**Tacc2, Transforming acidic coiled-coil-containing protein 2, Mus musculus**

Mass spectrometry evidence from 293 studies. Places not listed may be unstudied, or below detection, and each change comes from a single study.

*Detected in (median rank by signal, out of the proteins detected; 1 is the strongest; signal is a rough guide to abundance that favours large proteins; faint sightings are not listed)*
• CGR8 cells; rank 270 of 6000 (1 study)
• full-grown oocytes; rank 400 of 3200 (2 studies, 380 to 410)
• heart infarct border zone; rank 410 of 2900 (1 study)
• MII oocytes; rank 590 of 5200 (3 studies, 490 to 940)
• diaphragm; rank 730 of 6100 (1 study)
• late 1-cell embryo; rank 710 of 5200 (2 studies, 440 to 990)
• late 2-cell embryo; rank 720 of 5200 (2 studies, 450 to 1000)
• muscle; rank 640 of 3500 (1 study)
• lens fiber cells; rank 540 of 2300 (1 study)
• primary neurons; rank 1100 of 9200 (1 study)
• oocytes; rank 560 of 2000 (7 studies, 260 to 1400)
• 4-cell embryo; rank 780 of 3600 (2 studies, 490 to 1100)
• muscle-tendon junction; rank 850 of 3400 (1 study)
• 1-cell embryo; rank 660 of 2000 (2 studies, 400 to 920)
• rectus femoris muscle; rank 780 of 2700 (1 study)
• heart left ventricle; rank 1100 of 4700 (2 studies, 1000 to 1200)
• germinal vesicle oocytes; rank 1000 of 3800 (2 studies, 800 to 1200)
• 8-cell embryo; rank 1100 of 3900 (2 studies, 740 to 1500)
• 2-cell embryo; rank 840 of 1800 (2 studies, 670 to 1000)
• right ventricle; rank 1400 of 4800 (4 studies, 550 to 2300)
• left ventricle; rank 1400 of 4600 (7 studies, 250 to 2500)
• soleus muscle; rank 1400 of 4500 (6 studies, 700 to 1900)
• morula; rank 1400 of 4300 (2 studies, 1100 to 1700)
• thoracic aorta; rank 2000 of 7900 (1 study)
• mini-oocytes; rank 1700 of 6000 (1 study)
• cortical neurons; rank 1700 of 6000 (5 studies, 1300 to 2400)
• metaphase II oocytes; rank 920 of 1600 (1 study)
• oocytes and preimplantation embryos; rank 1200 of 2600 (1 study)
• cortical neurons (Mus musculus with West Nile virus); rank 1600 of 4800 (1 study)
• renal proximal tubule cells; rank 1100 of 2000 (1 study)
• heart; rank 1500 of 4100 (27 studies, middle half 1200 to 1800)
• MIN6 cells; rank 1900 of 5600 (2 studies, 1800 to 2000)
• left atrium; rank 1900 of 5300 (2 studies, 1200 to 2600)
• skeletal muscle; rank 1600 of 3700 (10 studies, middle half 920 to 1900)
• kidney cortex; rank 1100 of 1800 (1 study)
• tenocytes; rank 2100 of 6200 (1 study)
• pluripotent stem cells; rank 2300 of 7000 (1 study)
• gastrocnemius muscle; rank 1900 of 4700 (2 studies, 1800 to 1900)
• NIH-3T3 cells; rank 2000 of 5300 (6 studies, 1300 to 4300)
• submandibular gland; rank 1700 of 3900 (1 study)
• tendon; rank 1800 of 3600 (1 study)
• embryo head; rank 2500 of 7400 (1 study)
• sublingual gland; rank 1800 of 3900 (1 study)
• embryonic cerebral cortex; rank 2300 of 6200 (2 studies, 1700 to 2900)
• cerebellum; rank 2400 of 6900 (3 studies, 2400 to 4300)
• triceps brachii muscle; rank 1300 of 2000 (1 study)
• tibialis anterior muscle; rank 1500 of 2500 (2 studies, 1100 to 1900)
• cardiomyocytes; rank 2300 of 5800 (2 studies, 870 to 3800)
• pancreas; rank 2700 of 7900 (1 study)
• paw skin; rank 2600 of 6900 (2 studies, 2400 to 2700)
• embryo; rank 2300 of 5400 (2 studies, 1200 to 3300)
• kidney abscess (Mus musculus with Staphylococcus aureus); rank 1500 of 2100 (1 study)
• MH22a cells; rank 2500 of 6300 (1 study)
• abscess interface (Mus musculus with Staphylococcus aureus); rank 1500 of 2200 (1 study)
• lens; rank 1800 of 3100 (2 studies, 1600 to 2000)
• NCU10K cells; rank 2000 of 3600 (1 study)
• right atrium; rank 2400 of 5500 (2 studies, 2000 to 2900)
• colon epithelial cells; rank 2800 of 6800 (3 studies, 2100 to 3400)
• mammary tumor cells; rank 1700 of 2700 (1 study)
• quadriceps muscle; rank 1900 of 3100 (3 studies, 1200 to 2000)
• striatum; rank 3000 of 7800 (3 studies, 2600 to 3700)
• lung fibroblasts; rank 2900 of 7100 (1 study)
• pancreatic islets; rank 3000 of 7200 (4 studies, 920 to 3700)
• embryonic stem cells; rank 2800 of 5900 (12 studies, middle half 2500 to 3400)
• fibroblasts; rank 3300 of 7900 (1 study)
• podocytes; rank 3200 of 7400 (1 study)
• neocortex; rank 2700 of 5100 (1 study)
• lung; rank 3000 of 6300 (11 studies, middle half 2100 to 4000)
• B16-F10 cells; rank 3300 of 7400 (1 study)
• hippocampus; rank 3200 of 6700 (7 studies, 1500 to 4800)
• bEnd.3 cells; rank 2800 of 5300 (2 studies, 2600 to 3100)
• hypothalamus; rank 3100 of 6200 (4 studies, 1400 to 4200)
• head; rank 3000 of 5800 (1 study)
• embryonic fibroblasts; rank 3200 of 6800 (13 studies, middle half 2800 to 3800)
• AML12 cells; rank 2900 of 5600 (2 studies, 2200 to 3700)
• aorta; rank 2700 of 4600 (2 studies, 2300 to 3000)
• pancreatic cancer cells; rank 3300 of 7100 (1 study)
• cerebral cortex; rank 3300 of 6800 (3 studies, 2600 to 3700)
• brain endothelial cells; rank 3000 of 5500 (1 study)
• lung adenocarcinoma cells; rank 3000 of 5500 (1 study)
• muscle stem cells; rank 3100 of 5900 (2 studies, 3000 to 3300)
• brain; rank 3300 of 6400 (18 studies, middle half 2600 to 3700)
• testis; rank 3800 of 8900 (2 studies, 3400 to 4300)
• glomeruli; rank 4000 of 9700 (1 study)
• Hepa 1-6 cells; rank 3200 of 6100 (2 studies, 1100 to 5300)
• thalamus; rank 3800 of 8800 (1 study)
• large intestine; rank 3500 of 7300 (1 study)
• epididymal white adipose tissue; rank 2800 of 4400 (1 study)
• subcutaneous white adipose tissue; rank 3500 of 7100 (2 studies, 3400 to 3600)
• kidney; rank 3400 of 6600 (12 studies, middle half 2800 to 4600)
• retina; rank 3500 of 6800 (2 studies, 3200 to 3900)
• liver; rank 3500 of 6500 (19 studies, middle half 3100 to 4100)
• visceral adipose tissue; rank 3400 of 6300 (2 studies, 2200 to 4700)
• gonadal adipose tissue; rank 3500 of 6400 (1 study)
• hepatocytes; rank 3300 of 5800 (2 studies, 1800 to 4800)
• small intestine; rank 3400 of 6000 (2 studies, 2400 to 4300)
• subcutaneous adipose tissue; rank 3500 of 6200 (2 studies, 2400 to 4600)
• cardiac outflow tract; rank 3500 of 6200 (1 study)
• LM3 cells; rank 3400 of 5800 (1 study)
• hippocampal neurons; rank 4000 of 8000 (1 study)
• blastocyst; rank 3200 of 5100 (2 studies, 2700 to 3700)
• dorsal root ganglion; rank 4200 of 8800 (2 studies, 3900 to 4600)
• neuroblastoma tumor; rank 4100 of 8200 (2 studies, 3600 to 4700)
• colon; rank 3600 of 6100 (4 studies, 2000 to 5800)
• CD8+ T cells; rank 3800 of 6600 (4 studies, 1200 to 4300)
• pericytes; rank 3400 of 5000 (1 study)
• LLC cells; rank 3500 of 5500 (1 study)
• somites; rank 4100 of 7500 (1 study)
• stomach; rank 4200 of 7700 (2 studies, 3400 to 5000)
• kidney glomerulus; rank 4500 of 8800 (1 study)
• Neuro-2a cells; rank 4100 of 7200 (2 studies, 3600 to 4700)
• anterior presomitic mesoderm; rank 4200 of 7500 (1 study)
• kidney tubules; rank 3800 of 6100 (2 studies, 3200 to 4300)
• C2C12 cells; rank 4200 of 7200 (1 study)
• colon epithelium (Mus musculus with Citrobacter rodentium); rank 3900 of 6300 (1 study)
• ovary; rank 4400 of 7900 (1 study)
• prefrontal cortex; rank 3700 of 5600 (4 studies, 3300 to 4000)
• posterior presomitic mesoderm; rank 4300 of 7400 (1 study)
• glomerulus; rank 4400 of 7400 (2 studies, 4300 to 4600)
• sciatic nerve; rank 4300 of 7000 (3 studies, 3500 to 4800)
• E0771 cells; rank 4100 of 6000 (1 study)
• neural retina; rank 4200 of 6200 (2 studies, 3600 to 4700)
• ML-1 cells; rank 4400 of 7000 (1 study)
• jejunum; rank 4700 of 7600 (2 studies, 3800 to 5600)
• spermatogonia; rank 4600 of 7300 (1 study)
• hepatoma cells; rank 5000 of 8600 (1 study)
• brown adipose tissue; rank 5100 of 7900 (1 study)
• Th2 cells; rank 4900 of 7100 (1 study)
• gonadal white adipocytes; rank 5200 of 7600 (1 study)
• spinal cord stem cell cultures; rank 5200 of 7700 (1 study)
• bone marrow-derived macrophages; rank 5300 of 7800 (1 study)
• thymus; rank 5400 of 8000 (1 study)

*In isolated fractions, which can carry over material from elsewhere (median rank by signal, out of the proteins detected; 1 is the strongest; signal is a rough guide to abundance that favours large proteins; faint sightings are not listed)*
• gastrocnemius muscle, soluble fraction; rank 260 of 4300 (1 study)
• heart left ventricle, soluble fraction; rank 640 of 5500 (1 study)
• hippocampus, synaptosomes; rank 1400 of 5000 (1 study)

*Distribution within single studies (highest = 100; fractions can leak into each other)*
• left ventricle 100, right ventricle 74, left atrium 22, right atrium 8
• MII oocytes 100, late 1-cell embryo 96, late 2-cell embryo 91, 4-cell embryo 86, down to blastocyst 17
• skeletal muscle 100, muscle-tendon junction 89, tendon 28
• brain 100, kidney 87, liver 45
• skeletal muscle 100, heart 72, kidney 44, small intestine 42, down to brain 23
• paw skin 100, sciatic nerve 43, dorsal root ganglion 43, dorsal spinal cord 29

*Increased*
• primary B cells from mouse lymph nodes | activated vs naive | quantified only in Activated control (n=3)
• B cells purified from lymph nodes of adult C57BL/6 mice | anti-CD40 + IL-4 (40 h) vs naive | 1.7x (n=3)
• B cells purified from lymph nodes of adult C57BL/6 mice | anti-IgM (40 h) vs naive | 2.2x (n=3)
• B cells purified from lymph nodes of adult C57BL/6 mice | anti-IgM + anti-CD40 + IL-4 (40 h) vs naive | 3.3x (n=3)
• B cells purified from lymph nodes of adult C57BL/6 mice | anti-IgM + IL-4 (40 h) vs naive | 5x (n=3)
• single pre-implantation mouse embryos | mTOR inhibitor (5 days) vs normal E4.5 | 1.9x (n=4)
• primary CD4+ T cells from mice transduced with an empty vector | CD3/CD28 activation for 48 h vs non-stimulated, empty vector | 2x (n=4)
• CD8+ T cells from wild-type mice | CD3/CD28 stimulation for 48 h vs not stimulated, Foxk1 knockout | 1.9x (n=4)
• medium conditioned for 24 h by gonadal white adipose tissue adipocytes from high-fat-diet-fed mice | medium from Atg7 knockout adipocytes vs medium from wild type adipocytes, both on high-fat diet | 1.9x (n=4)
• mouse HL-1 cardiomyocyte cells | hypoxia (10% O2) 24 h vs normoxia | 2.4x (n=3)
• mouse HL-1 cardiomyocyte cells | hypoxia (10% O2) 48 h vs normoxia | 1.9x (n=3)
• mini-gut organoids grown from mouse Lgr5+ intestinal stem cells in Matrigel | differentiated enterocyte-like state (Wnt inhibition with IWP-2) vs crypt-like state (Wnt stimulation with CHIR99021) | 1.5x (n=3)
• mini-gut organoids grown in Matrigel from mouse Lgr5+ intestinal stem cells | differentiated (Wnt inhibition, IWP-2) vs crypt-like (Wnt stimulation, CHIR99021) | 1.6x (n=3)
• cultured mouse keratinocytes co-cultured with dermal fibroblasts | Foxn1 overexpression vs GFP control, both in hypoxia | 1.8x
• kidney of adult male C57BL/6 mice | sepsis-associated acute kidney injury vs sepsis without kidney injury, both 24 h after LPS | 1.7x (n=6)
• whole lenses of postnatal day 30 C57BL/6J mice vs whole lenses of postnatal day 1 C57BL/6J mice | postnatal day 30 vs postnatal day 1, wild type | 1.8x (n=3)
• livers of adult female mice after 24 h fasting | hepatocyte Tsc1 knockout with RagA GTP vs wild type | 1.5x (n=4)
• liver of mice | advanced NASH (fibrotic) vs normal | 1.9x (n=8)
• liver of adult male CD2F1 mice | C26 tumour-bearing cachexia vs PBS control, both vehicle-treated | 3x (n=4)
• oocytes isolated from mouse ovaries | postnatal day 5 vs day 2 | 8.9x (n=6)
• oocytes isolated from mouse ovaries | postnatal day 15 vs day 10 | 1.8x (n=6)
• pancreatic islets of female mice | beta-cell Vps41 knockout vs floxed control | 1.6x (n=3)
• myofibrillar fraction of gastrocnemius muscle of male CD2F1 mice | C26 cancer cachexia vs saline-injected control | 1.9x (n=6)
• small intestinal crypts of young mice | dietary restriction vs ad libitum feeding | 2.3x (n=4)

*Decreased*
• mouse oocytes and preimplantation embryos | 8-cell embryo vs 4-cell embryo | 1.5x (n=3)
• splenic CD23+ B cells from mice, purified and stimulated in vitro | TLR9 ligand added vs none, in wild-type B cells stimulated with anti-IgM and anti-CD40 | 20x (n=4)
• splenic CD23+ B cells from mice, purified and stimulated in vitro | TLR9 ligand added vs none, in Rock1 knockout B cells stimulated with anti-IgM and anti-CD40 | 21x (n=4)
• blastocysts from C57BL/6J female x PWK/PhJ male mice, cultured in vitro from 8-cell embryos vs full-grown oocytes of C57BL/6J female mice | blastocyst vs full-grown oocyte | 32x (n=2)
• brain of C57BL/6J mice | 4 weeks vs 1 week of age | 1.8x (n=9)
• EpCAM+ colonic epithelial cells sorted from distal colon of C57BL/6 mice | wild-type C. rodentium-attached cells (6 dpi) vs uninfected | 2.7x (n=3)
• EpCAM+ colonic epithelial cells sorted from distal colon of C57BL/6 mice | CRM12 C. rodentium-attached cells (6 dpi) vs uninfected | 3x (n=3)
• mouse embryonic fibroblasts and early iPSC colonies during reprogramming with Yamanaka factors | CYLD-deficient vs wild-type, day 4 of reprogramming | 1.8x (n=3)
• mouse E14Tg2a embryonic stem cells | serum/LIF steady state vs 2iL ground state | 1.7x (n=3)
• NP-40 soluble fraction of left ventricles of 14-17 week old mice | Rbm20 P635L knock-in vs wild type | 1.4x (n=6)
• NP-40 soluble fraction of left ventricles of 14-17 week old mice | Rbm20 R636Q knock-in vs wild type | 1.3x (n=6)
• intestinal epithelial cells isolated from the colon of mice | wild-type Citrobacter rodentium infection vs uninfected | 1.5x (n=2)
• lung tissue of mice | bleomycin-induced fibrosis at day 28 vs healthy day 0 | 2x (n=4)
• mouse embryonic fibroblast (MEF) cells | osmotic stress (sucrose 450 mosm/L, 24 h) vs control medium, both mock transfected | 1.7x (n=5)
• oocyte-like cells (mini-oocytes) induced in culture from mouse embryonic stem cells vs fully grown oocytes collected from ovaries of mice | 4F mini-oocytes (day 21) vs in vivo fully grown oocytes | 7.5x (n=3)
• oocyte-like cells (mini-oocytes) induced in culture from mouse embryonic stem cells vs fully grown oocytes collected from ovaries of mice | 8F mini-oocytes (day 21) vs in vivo fully grown oocytes | 6.5x (n=3)
• mouse NIH/3T3 fibroblasts | cycloheximide vs control | quantified only in Control (n=4)
• primary hepatocytes isolated from liver of adult male C57BL/6NTac mice and 2D-cultured vs liver of adult male C57BL/6NTac mice | 24 h 2D culture of primary hepatocytes vs whole liver | 1.9x (n=8)
• retina of mice | Ddx41 KI/KI knock-in vs wild type | 1.5x (n=3)
• tibialis anterior skeletal muscle of adult mice | p300/CBP double knockout (day 3) vs wild type | 1.7x (n=3)
• tibialis anterior skeletal muscle of adult mice | p300/CBP double knockout (day 5) vs wild type | 2x (n=3)
• sorted male germ cells from mouse testis | zygotene vs leptotene spermatocytes | 2x (n=3)
• sorted male germ cells from mouse testis | early pachytene vs zygotene spermatocytes | 1.7x (n=3)

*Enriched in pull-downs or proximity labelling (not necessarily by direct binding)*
• anti-HA lysosome immunoprecipitates from mouse Neuro-2a neuroblastoma cells | TMEM192-3xHA anti-HA LysoIP vs untagged background, cells without human APOE | 640x (n=3)

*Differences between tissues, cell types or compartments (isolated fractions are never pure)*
• Mus musculus | brain capillary fraction vs whole brain lysate | quantified only in whole brain (n=4)
• Mus musculus | isolated brain endothelial cells vs full brain tissue | 1.6x lower (n=4)
• Mus musculus | cTECs vs mTECs | 1.6x higher (n=3)
• Mus musculus nuclear extract | kidney vs liver, ZT4 | 2.3x higher (n=3)
• Mus musculus nuclear extract | kidney vs liver, ZT7 | 2.6x higher (n=3)
• heart tissue of mice | left atrium vs left ventricle | 4.4x lower (n=3)
• Mus musculus | liver vs brain | 2.2x lower (n=2)
• Mus musculus nuclear extract | lung vs liver, ZT7 | 4x higher (n=3)
• heart tissue of mice | right atrium vs right ventricle | 9.4x lower (n=3)
• soleus muscle of mice, dissected into parts | tendon vs central muscle | 3.6x lower (n=4)
• soleus muscle of mice, dissected into parts | tendon vs muscle-tendon junction | 3.3x lower (n=4)

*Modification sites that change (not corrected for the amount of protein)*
• S138 and/or S139 and/or S141 phosphorylation (Q9JJG0): liver of mice | CIDD-0150612 vs vehicle, both on a high-fat diet with insulin challenge | 2.7x higher (n=9)
• S141 phosphorylation (Q9JJG0): mouse 3T3-L1 adipocytes differentiated in culture | dexamethasone vs untreated, both insulin-stimulated | 2x higher (n=4)
• S265 phosphorylation (Q9JJG0): left ventricle tissue of adult mice | enalapril and metoprolol vs saline, in sham-operated mice | 2.1x lower (n=6)
• S281 phosphorylation (Q9JJG0): mouse embryonic stem cells grown in SILAC medium | etoposide (0.5 µM, 4 h) vs untreated | 2.2x higher (n=2)
• S354 phosphorylation (Q9JJG0): cortex of 4-6 week-old mice | TrkC D240A;D242A knock-in vs wild type | 1.3x lower (n=4)
• S354 phosphorylation (Q9JJG0): hippocampus of adult male C57BL/6N mice | pilocarpine-induced status epilepticus vs mock treatment, both 4 h after, diazepam given to both | 1.4x higher (n=4)
• S419 phosphorylation (Q9JJG0): mouse 3T3-L1 adipocytes differentiated in culture | chronic insulin vs untreated, both insulin-stimulated | 2x higher (n=4)
• S419 phosphorylation (Q9JJG0): mouse 3T3-L1 adipocytes differentiated in culture | dexamethasone vs untreated, both insulin-stimulated | 1.7x higher (n=4)
• S419 phosphorylation (Q9JJG0): mouse 3T3-L1 adipocytes differentiated in culture | dexamethasone vs untreated, both unstimulated | 1.8x higher (n=4)
• S419 phosphorylation (Q9JJG0): liver of mice | CIDD-0150612 vs vehicle, both on a high-fat diet with insulin challenge | 2.1x higher (n=9)
• S510 phosphorylation (Q9JJG0): 3T3-L1 adipocytes differentiated in culture from fibroblasts | BCNU and auranofin (2 h) vs untreated, both stimulated with insulin | 1.6x higher (n=4)
• S510 phosphorylation (Q9JJG0): 3T3-L1 adipocytes differentiated in culture from fibroblasts | insulin stimulation vs no insulin, both untreated | 2.6x higher (n=4)
• S510 phosphorylation (Q9JJG0): mouse 3T3-L1 adipocytes differentiated in culture | chronic insulin vs untreated, both insulin-stimulated | 1.9x higher (n=4)
• S510 phosphorylation (Q9JJG0): mouse 3T3-L1 adipocytes differentiated in culture | dexamethasone vs untreated, both unstimulated | 1.7x higher (n=4)
• S510 phosphorylation (Q9JJG0): ULK1/ULK2 double knockout mouse embryonic fibroblasts | HBSS starvation (1 h) vs fed DMEM, in ULK1-re-expressing cells | 1.5x higher (n=5)
• S510 phosphorylation (Q9JJG0): Erk1-knockout, Erk2-null mouse embryonic stem cells expressing analogue-sensitive Erk2 Q103A and inducible cRAF-ErT2 | 4OHT induction of cRAF-ErT2 (2 h) vs non-induced, both with DMSO | 1.8x higher (n=3)
• S510 phosphorylation (Q9JJG0): hearts of 15-week-old male FVB mice | ErbB2 knock-in with ERRα knockout vs wild type | 1.9x lower (n=5)
• S510 phosphorylation (Q9JJG0): liver of mice | CIDD-0150612 vs vehicle, both on a high-fat diet with insulin challenge | 1.6x higher (n=9)
• S510 phosphorylation (Q9JJG0): liver of mice | long-acting glucagon analogue vs vehicle, chow diet | 1.6x lower (n=4)
• S514 phosphorylation (Q9JJG0): mouse 3T3-L1 adipocytes differentiated in culture | chronic insulin vs untreated, both insulin-stimulated | 1.9x higher (n=4)
• S514 phosphorylation (Q9JJG0): mouse 3T3-L1 adipocytes differentiated in culture | dexamethasone vs untreated, both unstimulated | 1.7x higher (n=4)
• S514 phosphorylation (Q9JJG0): Erk1-knockout, Erk2-null mouse embryonic stem cells expressing analogue-sensitive Erk2 Q103A and inducible cRAF-ErT2 | 4OHT induction of cRAF-ErT2 (2 h) vs non-induced, both with DMSO | 2.2x higher (n=3)
• S514 phosphorylation (Q9JJG0): hearts of 15-week-old male FVB mice | ErbB2 knock-in with ERRα knockout vs wild type | 1.9x lower (n=5)
• S514 phosphorylation (Q9JJG0): cultured hippocampal neurons from mouse embryos (DIV21) | high KCl (56 mM, 5 min) vs low KCl (5.6 mM, 5 min) | 1.3x lower (n=4)
• S514 phosphorylation (Q9JJG0): liver of mice | CIDD-0150612 vs vehicle, both on a high-fat diet with insulin challenge | 1.6x higher (n=9)
• S519 phosphorylation (Q9JJG0): Erk1-knockout, Erk2-null mouse embryonic stem cells expressing analogue-sensitive Erk2 Q103A and inducible cRAF-ErT2 | 4OHT induction of cRAF-ErT2 (2 h) vs non-induced, both with DMSO | 2.3x higher (n=3)
• S519 phosphorylation (Q9JJG0): Erk1-knockout, Erk2-null mouse embryonic stem cells expressing analogue-sensitive Erk2 Q103A and inducible cRAF-ErT2 | 1-NM-PP1 vs DMSO pretreatment, both with 4OHT induction | 1.5x lower (n=3)
• S552 phosphorylation (Q9JJG0): Erk1-knockout, Erk2-null mouse embryonic stem cells expressing analogue-sensitive Erk2 Q103A and inducible cRAF-ErT2 | 4OHT induction of cRAF-ErT2 (2 h) vs non-induced, both with DMSO | 2.1x higher (n=3)
• S556 phosphorylation (Q9JJG0): Erk1-knockout, Erk2-null mouse embryonic stem cells expressing analogue-sensitive Erk2 Q103A and inducible cRAF-ErT2 | 4OHT induction of cRAF-ErT2 (2 h) vs non-induced, both with DMSO | 2.1x higher (n=3)
• S638 phosphorylation (Q9JJG0): ULK1/ULK2 double knockout mouse embryonic fibroblasts | HBSS starvation (1 h) vs fed DMEM, in ULK1-re-expressing cells | 2.4x higher (n=5)
• S642 phosphorylation (Q9JJG0): ULK1/ULK2 double knockout mouse embryonic fibroblasts | HBSS starvation (1 h) vs fed DMEM, in ULK1-re-expressing cells | 1.5x higher (n=5)
• S714 phosphorylation (Q9JJG0): mouse 3T3-L1 adipocytes differentiated in culture | dexamethasone vs untreated, both unstimulated | 1.9x higher (n=4)
• S763 phosphorylation (Q9JJG0): Erk1-knockout, Erk2-null mouse embryonic stem cells expressing analogue-sensitive Erk2 Q103A and inducible cRAF-ErT2 | 4OHT induction of cRAF-ErT2 (2 h) vs non-induced, both with DMSO | 2x higher (n=3)
• S763 phosphorylation (Q9JJG0): Erk1-knockout, Erk2-null mouse embryonic stem cells expressing analogue-sensitive Erk2 Q103A and inducible cRAF-ErT2 | 1-NM-PP1 vs DMSO pretreatment, both with 4OHT induction | 1.5x lower (n=3)
• S763 phosphorylation (Q9JJG0): mouse NMuMG mammary epithelial cells stably expressing the indicated construct | Fgfr2 lacking exon 18 fused to Bicc1 vs full-length Fgfr2 fused to Bicc1 | 1.6x higher (n=3)
• S933 phosphorylation (Q9JJG0): mouse 3T3-L1 adipocytes differentiated in culture | dexamethasone vs untreated, both insulin-stimulated | 1.8x higher (n=4)
• S933 phosphorylation (Q9JJG0): mouse 3T3-L1 adipocytes differentiated in culture | dexamethasone vs untreated, both unstimulated | 1.9x higher (n=4)
• T516 phosphorylation (Q9JJG0): Erk1-knockout, Erk2-null mouse embryonic stem cells expressing analogue-sensitive Erk2 Q103A and inducible cRAF-ErT2 | 4OHT induction of cRAF-ErT2 (2 h) vs non-induced, both with DMSO | 2.9x higher (n=3)
• T521 phosphorylation (Q9JJG0): 3T3-L1 adipocytes differentiated in culture from fibroblasts | BCNU and auranofin (2 h) vs untreated, both stimulated with insulin | 2x higher (n=4)
• T521 phosphorylation (Q9JJG0): mouse 3T3-L1 adipocytes differentiated in culture | insulin (100 nM, 10 min) vs no insulin, in control cells | 82x higher (n=6)
• T521 phosphorylation (Q9JJG0): mouse 3T3-L1 adipocytes differentiated in culture | insulin (100 nM, 10 min) vs no insulin, in chronic insulin-treated cells | 49x higher (n=4)
• T521 phosphorylation (Q9JJG0): mouse 3T3-L1 adipocytes differentiated in culture | insulin (100 nM, 10 min) vs no insulin, in dexamethasone-treated cells | 120x higher (n=4)
• T521 phosphorylation (Q9JJG0): mouse 3T3-L1 adipocytes differentiated in culture | insulin (100 nM, 10 min) vs no insulin, in MPQ-treated cells | 520x higher (n=4); this study has 3 more such comparisons
• T521 phosphorylation (Q9JJG0): mouse embryonic stem cells (E14TG2a) differentiated towards epiblast-like cells | 5 min of epiblast-like cell induction vs untreated | 6.1x higher (n=4)
• T521 phosphorylation (Q9JJG0): Erk1-knockout, Erk2-null mouse embryonic stem cells expressing analogue-sensitive Erk2 Q103A and inducible cRAF-ErT2 | 4OHT induction of cRAF-ErT2 (2 h) vs non-induced, both with DMSO | 1.7x higher (n=3)
• T743 phosphorylation (Q9JJG0): hippocampus of adult male C57BL/6N mice | pilocarpine-induced status epilepticus vs mock treatment, both 4 h after, diazepam given to both | 1.4x higher (n=4)
• T743 phosphorylation (Q9JJG0): muscle bundles of mice | compound 258 (2 h) vs vehicle (2 h) | 3.3x lower (n=5)
• T743 phosphorylation (Q9JJG0): mouse NIH3T3 cell clones stably expressing human Erk1 | day 3 vs day 1 after plating, wild-type Erk1 | 4.6x lower (n=3)
• T934 phosphorylation (Q9JJG0): quiescent primary lung fibroblasts from mice, grown to confluence in culture | 32 °C vs 37 °C, both in 350 mOsm/l medium | 2.1x lower (n=2)